# PSMB4 (Proteasome 20S subunit beta 4), Ovis aries

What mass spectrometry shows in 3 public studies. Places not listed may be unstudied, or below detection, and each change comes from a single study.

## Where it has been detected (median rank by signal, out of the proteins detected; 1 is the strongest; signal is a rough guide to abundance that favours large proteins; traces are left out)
liver; no. 840 of 4800 (1 study)
sperm; no. 320 of 580 (1 study)
lymphatic muscle cells; no. 470 of 770 (1 study)